Title: ATF2 (Alcohol O-acetyltransferase 2) in Saccharomyces cerevisiae

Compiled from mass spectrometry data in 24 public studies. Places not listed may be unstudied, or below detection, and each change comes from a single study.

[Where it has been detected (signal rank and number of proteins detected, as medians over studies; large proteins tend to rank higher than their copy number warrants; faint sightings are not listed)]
• cultured cells  rank 1600 of 3700 (22 studies, middle half 1500 to 2200)

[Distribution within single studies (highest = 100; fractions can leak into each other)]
• fractions of cultured cells: ER membranes, Rtn1 immunoisolation 100, crude membranes 22, carbonate-washed membranes 19, whole 15
• fractions of cultured cells: 1,000 g pellet 100, 3,000 g pellet 93, 6,000 g pellet 79, 12,000 g pellet 57, down to 78,000 g pellet 34

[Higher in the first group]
• Saccharomyces cerevisiae cells; 2 h recovery vs YPE growth, wild type: 2.6-fold (n=3)
• Saccharomyces cerevisiae BY4741 rrp6 deletion cells vs Saccharomyces cerevisiae BY4741 wild-type cells; rrp6 deletion vs wild type, both naive: 1.6-fold (n=4)
• baker's yeast cells; FAS2 promoter and 5' UTR swap vs wild type: 2.4-fold (n=4)

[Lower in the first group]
• wild-type Saccharomyces cerevisiae cells grown in SCD medium; tunicamycin (4 h) vs untreated: 2.5-fold (n=4)
• wild-type Saccharomyces cerevisiae cells grown in SCD medium; tunicamycin (4 h) vs untreated, in rpn4 deletion cells: 2.4-fold (n=4)
• Saccharomyces cerevisiae cells; 37 °C for 60 min vs 25 °C, Hsf1-depleted Msn2/4-deleted cells: 1.6-fold (n=3)
• Saccharomyces cerevisiae cells; ethanol vs glucose as carbon source, wild type: quantified only in WT glucose (n=4)